## Xenopus tropicalis gstt1 – glutathione transferase [Q6DFP4]

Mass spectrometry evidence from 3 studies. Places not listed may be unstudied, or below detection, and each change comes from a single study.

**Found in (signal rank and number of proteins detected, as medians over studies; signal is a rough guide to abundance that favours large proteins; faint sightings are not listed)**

- toe tip [#89 of 2300 (1 study)]
- back skin [#130 of 2100 (1 study)]
- toe tip with claw [#370 of 2100 (1 study)]
- embryo [#380 of 1900 (1 study)]

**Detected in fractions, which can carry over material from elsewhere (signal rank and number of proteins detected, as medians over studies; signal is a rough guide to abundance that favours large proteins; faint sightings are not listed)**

- skin, stratum corneum [#70 of 1200 (1 study)]

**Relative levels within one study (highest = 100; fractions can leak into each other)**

- toe tip 100, back skin 84, toe tip with claw 26

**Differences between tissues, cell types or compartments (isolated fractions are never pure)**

- clawed inner toe tips vs back skin [Xenopus tropicalis]: 3.3x lower (n=3)